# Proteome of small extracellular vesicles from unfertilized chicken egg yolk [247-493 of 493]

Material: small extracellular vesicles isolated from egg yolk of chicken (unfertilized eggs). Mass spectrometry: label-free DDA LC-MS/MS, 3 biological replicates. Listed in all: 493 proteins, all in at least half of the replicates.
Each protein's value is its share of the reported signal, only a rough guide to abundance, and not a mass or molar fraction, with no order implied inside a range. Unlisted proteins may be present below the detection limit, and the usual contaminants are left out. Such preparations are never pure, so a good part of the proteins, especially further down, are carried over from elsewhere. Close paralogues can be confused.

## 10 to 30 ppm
* A0A3Q2TZA4 (A2M_recep domain-containing protein)
* A0A3Q2U9E1 (Ig-like domain-containing protein)
* A0A3Q3AKX3 (Ig-like domain-containing protein)
* ACTBL2 (Actin, alpha skeletal muscle B(predicted))
* AMH (Anti-Muellerian hormone)
* AMY1A (Alpha-amylase)
* ApoD (Apolipoprotein D)
* ARF1 (ADP-ribosylation factor 1 (Fragment)(predicted))
* ATP1B1 (Sodium/potassium-transporting ATPase subunit beta)
* BCHE (Carboxylic ester hydrolase)
* C1S (Complement C1s(predicted))
* CHIA-M31 (Chitinase)
* CNDP2 (M20_dimer domain-containing protein)
* cRac1B (small monomeric GTPase)
* CTBS (Glyco_18 domain-containing protein)
* CTSB (Cathepsin B)
* CTSD (Cathepsin D)
* CTSZ (Cathepsin X)
* DAG1 (Alpha-dystroglycan)
* DPP7 (Dipeptidyl peptidase 7(predicted))
* EFEMP1 (EGF containing fibulin extracellular matrix protein 1(predicted))
* EXTL2 (Glyco_transf_64 domain-containing protein)
* F13B (Coagulation factor XIII B chain(predicted))
* FOLR1 (Folate_rec domain-containing protein)
* GALC (Galactocerebrosidase)
* HEPH (Hephaestin(predicted))
* HSP90AA1 (Heat shock protein HSP 90-alpha)
* ITGB1 (Integrin beta)
* KRT13 (IF rod domain-containing protein)
* KRT24 (IF rod domain-containing protein)
* LL (Lung lectin)
* MPZL2 (Ig-like domain-containing protein)
* NPC1 (SSD domain-containing protein)
* O57535 (Nucleoside diphosphate kinase)
* P09244 (Tubulin beta-7 chain)
* PABPC1 (Polyadenylate-binding protein)
* PEBP1 (Phosphatidylethanolamine-binding protein 1(predicted))
* PGAM1 (Phosphoglycerate mutase 1)
* PODXL2 (Podocalyxin like 2(predicted))
* PRDX1 (Peroxiredoxin-1)
* PRDX6 (Peroxiredoxin-6)
* RAB11B (Ras-related protein Rab-11B(predicted))
* SDCBP (Syndecan binding protein(predicted))
* SOD1 (Superoxide dismutase)
* SPARC (Osteonectin)
* TMEM106B (Transmembrane protein 106B(predicted))
* TSPAN10 (Tetraspanin)
* TUBA1A (Tubulin alpha-1A chain)
* TXN (Thioredoxin)
* UBA52 (60S ribosomal protein L40)
* VAMP3 (V-SNARE coiled-coil homology domain-containing protein)
* VAMP7 (Vesicle-associated membrane protein 7)
* VCAM1 (Vascular cell adhesion protein 1 (Fragment)(predicted))

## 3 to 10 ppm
* A0A3Q2TV43 (Digestive cysteine proteinase 1-like protein(predicted))
* A0A3Q2TX22 (Ig-like domain-containing protein)
* A0A3Q2U291 (Ig-like domain-containing protein)
* A0A3Q2U2P6 (Ig-like domain-containing protein)
* A0A3Q2U343 (Ig-like domain-containing protein)
* A0A3Q2U5J9 (Capsid protein p27, alternate cleaved 1)
* A0A3Q2U7A2 (Ig-like domain-containing protein)
* A0A3Q2UFG5 (Ig-like domain-containing protein)
* A0A3Q2UGI5 (Ig-like domain-containing protein)
* ABCA5 (ATP binding cassette subfamily A member 5(predicted))
* ADGRG2 (Adhesion G protein-coupled receptor G2(predicted))
* ALDOC (Fructose-bisphosphate aldolase)
* AP2B1 (AP complex subunit beta)
* APMAP (Adipocyte plasma membrane-associated protein)
* ATP2B4 (Calcium-transporting ATPase)
* ATP6V1A (V-type proton ATPase catalytic subunit A)
* BFIV21 (MHC class I alpha chain 2)
* BSG (Basigin)
* BTC (Betacellulin)
* C1QB (C1q domain-containing protein)
* CALM1 (Calmodulin)
* CASC4 (Golgi membrane protein 2)
* CLCN6 (Chloride voltage-gated channel 6(predicted))
* CPN1 (Dynamin-binding protein isoform D(predicted))
* CSF1R (Receptor protein-tyrosine kinase)
* DPP10 (Dipeptidyl peptidase like 10(predicted))
* DSTN (Destrin)
* EHD3 (EH domain containing 3(predicted))
* ENTPD1 (Ectonucleoside triphosphate diphosphohydrolase 1(predicted))
* F1NHB8 (Inhibitor_I29 domain-containing protein(predicted))
* FBLN5 (Fibulin-5)
* FLOT1 (Flotillin)
* FLT1 (Vascular endothelial growth factor receptor 1)
* GJA1 (Gap junction alpha-1 protein)
* GLA (Alpha-galactosidase)
* GOT1 (Aspartate aminotransferase, cytoplasmic)
* GPI (Glucose-6-phosphate isomerase)
* HRAS (GTPase HRas)
* IGF2R (Fibronectin type-II domain-containing protein)
* IGFBP7 (Insulin like growth factor binding protein 7(predicted))
* IST1 (IST1 homolog)
* ITGA2 (VWFA domain-containing protein)
* ITGA3 (Integrin_alpha2 domain-containing protein)
* JCHAIN (Joining chain of multimeric IgA and IgM(predicted))
* KRT5 (Type II alpha-keratin IIA)
* LGMN (Asparaginyl endopeptidase)
* LMBRD1 (Lysosomal cobalamin transport escort protein LMBD1)
* LNPEP (Leucyl and cystinyl aminopeptidase(predicted))
* LOC430766 (Transitional endoplasmic reticulum ATPase)
* MCAM (HEMCAM(predicted))
* MFSD12 (Major facilitator superfamily domain containing 12(predicted))
* MMP2 (72 kDa type IV collagenase)
* MPZL3 (Ig-like domain-containing protein)
* MUC6 (Mucin-6)
* NGFR (Tumor necrosis factor receptor superfamily member 16)
* NID1 (Nidogen 1(predicted))
* OCLN (Occludin)
* P08106 (Heat shock 70 kDa protein)
* P81476 (Ribonuclease CL2)
* PCSK5 (Proprotein convertase subtilisin/kexin type 5(predicted))
* PLBD1 (Phospholipase B-like)
* PLXNB2 (Sema domain-containing protein)
* Prom1 (Prominin-1.s17 splice variant)
* RAB2A (Ras-related protein Rab-2A)
* RAB8A (Ras-related protein Rab-8A)
* RALB (Small monomeric GTPase)
* RHOC (Rho-related GTP-binding protein RhoC)
* SERINC1 (Serine incorporator 1(predicted))
* SERINC5 (Serine incorporator 5)
* SERPINF2 (SERPIN domain-containing protein)
* SLC12A2 (Solute carrier family 12 member 2(predicted))
* SLC16A1 (Monocarboxylate transporter 1)
* SLC9A3R1 (Na(+)/H(+) exchange regulatory cofactor NHE-RF1)
* SNAP47 (t-SNARE coiled-coil homology domain-containing protein)
* SNX12 (PX domain-containing protein)
* SQSTM1 (Sequestosome 1(predicted))
* STAMBP (MPN domain-containing protein)
* THBS2 (Thrombospondin-2)
* TINAG (SMB domain-containing protein)
* TM9SF2 (Transmembrane 9 superfamily member)
* TMEM30A (Cell cycle control protein)
* TMEM87B (Transmembrane protein 87A(predicted))
* TMSB15B (Thymosin beta)
* TSPAN3 (Tetraspanin)
* TTYH3 (Protein tweety homolog)
* UCH-L1 (Ubiquitin carboxyl-terminal hydrolase)
* VASN (Vasorin(predicted))
* VPS4A (Vesicle-fusing ATPase)
* WDFY1 (WD repeat and FYVE domain-containing protein 1(predicted))
* WWP2 (E3 ubiquitin-protein ligase)

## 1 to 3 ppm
* A0A1D5PGI8 (ADAM_CR_2 domain-containing protein)
* A0A1D5PMV3 (Fam20C domain-containing protein)
* A0A3Q2U4V6 (Ig-like domain-containing protein)
* ABCG2 (ATP-binding cassette sub-family G member 2)
* ADGRG6 (Adhesion G protein-coupled receptor G6(predicted))
* ARRDC3 (Arrestin_C domain-containing protein)
* ATP2C1 (Calcium-transporting ATPase)
* ATP8A2 (Phospholipid-transporting ATPase)
* BMPR2 (Receptor protein serine/threonine kinase)
* C1R (Complement subcomponent C1r)
* CALR (Calreticulin)
* CCT2 (CCT-beta)
* CD47 (Integrin-associated protein)
* CD82 (Tetraspanin)
* CDC42 (Cell division control protein 42 homolog)
* CHAD (Chondroadherin (Fragment)(predicted))
* CHMP1B (Charged multivesicular body protein 1b)
* CHMP4B (Charged multivesicular body protein 4b)
* COL1A1 (Collagen alpha-1(I) chain)
* CPD (Carboxypeptidase D)
* cRhoB (GTP-binding protein)
* DSP (SH3 domain-containing protein)
* EMB (Ig-superfamily protein(predicted))
* F13A1 (TGc domain-containing protein)
* F1NJ24 (P-type Cu(+) transporter)
* FDPS (Farnesyl pyrophosphate synthase)
* FOLH1 (Folate hydrolase 1(predicted))
* FURIN (Trans Golgi network protease furin)
* GLB1 (Glyco_hydro_35 domain-containing protein)
* GLG1 (Golgi apparatus protein 1)
* H3-IX (Histone H3.3)
* HSP90B1 (Endoplasmin)
* HSPA5 (Endoplasmic reticulum chaperone BiP)
* HSPG2 (Heparan sulfate proteoglycan 2(predicted))
* JUP (Junction plakoglobin)
* K-CAM (B-cadherin)
* LCP1 (Lymphocyte cytosolic protein 1(predicted))
* LGALS8 (Galectin)
* LOC418170 (Aldo_ket_red domain-containing protein)
* LOC769704 (Carboxylic ester hydrolase)
* MELTF (Ovotransferrin)
* MGRN1 (RING-type domain-containing protein)
* MHCIA6 (Ig-like domain-containing protein)
* MSTN (Growth/differentiation factor 8)
* MVP (Major vault protein)
* NAGLU (N-acetyl-alpha-glucosaminidase(predicted))
* NECTIN3 (Nectin cell adhesion molecule 3(predicted))
* NPEPPS (Aminopeptidase puromycin sensitive(predicted))
* OPTN (Optineurin)
* P4HB (Protein disulfide-isomerase)
* PAM (Peptidylglycine alpha-amidating monooxygenase(predicted))
* PDGFRB (Receptor protein-tyrosine kinase)
* PEPD (AMP_N domain-containing protein)
* PGK2 (Phosphoglycerate kinase)
* PLA2R1 (Phospholipase A2 receptor 1(predicted))
* PNPLA7 (lysophospholipase)
* PTGDS (Lipocln_cytosolic_FA-bd_dom domain-containing protein)
* RAB14 (Ras-related protein Rab-14)
* RAB8B (RAB8B, member RAS oncogene family(predicted))
* RALA (Small monomeric GTPase)
* RARRES2 (Chemerin)
* RCJMB04_5l6 (UPF0669 protein C6orf120 homolog)
* RDX (Radixin)
* SCARB2 (Scavenger receptor class B member 2(predicted))
* SLC12A4 (Solute carrier family 12 member 4(predicted))
* SNAP23 (Synaptosomal-associated protein)
* SNX5 (Sorting nexin)
* STAB1 (Stabilin 1(predicted))
* STXBP1 (Syntaxin-binding protein 1)
* TIMP2 (Metalloproteinase inhibitor 2)
* TMEM55A (Phosphatidylinositol-4,5-bisphosphate 4-phosphatase)
* TPI1 (Triosephosphate isomerase)
* UBE2D3 (UBC core domain-containing protein)
* UBQLN1 (Ubiquilin 1(predicted))
* YWHAB (14-3-3 protein beta/alpha)
* YWHAZ (14-3-3 protein zeta)

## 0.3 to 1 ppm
* A0A3Q2U0N4 (Ig-like domain-containing protein)
* A0A3Q2UBN3 (Fibronectin type-III domain-containing protein)
* A0A3Q2UCU3 (Ig-like domain-containing protein)
* ADAM9 (ADAM metallopeptidase domain 9(predicted))
* ANTXRL (VWFA domain-containing protein)
* AP2M1 (AP-2 complex subunit mu)
* CD55 (Complement decay-accelerating factor transmembrane isoform (Fragment)(predicted))
* ENPP6 (Choline-specific glycerophosphodiester phosphodiesterase)
* FAT1 (FAT atypical cadherin 1(predicted))
* FBN2 (Fibrillin 2(predicted))
* FKBP4 (Peptidylprolyl isomerase)
* FUCA2 (Alpha-L-fucosidase)
* GMFB (Glia maturation factor)
* GNB4 (WD_REPEATS_REGION domain-containing protein)
* GSTO2 (Glutathione-dependent dehydroascorbate reductase)
* HSPD1 (60 kDa heat shock protein, mitochondrial)
* IL4R (Interleukin-4 receptor subunit alpha)
* LYPLA2 (Abhydrolase_2 domain-containing protein)
* NPTN (Neuroplastin(predicted))
* OVALY (SERPIN domain-containing protein)
* RAB10 (Ras-related protein Rab-10)
* THBS4 (Thrombospondin-4 (Fragment)(predicted))
* VAC14 (Protein VAC14 homolog)

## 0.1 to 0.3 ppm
* ANXA4 (Annexin)
* MMR1L4 (MRC1L-B protein(predicted))
* NID2 (Nidogen 2(predicted))
* TALDO1 (Transaldolase)

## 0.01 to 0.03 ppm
* H2B-VIII (Histone H2B 8) — known location: nucleus and chromosome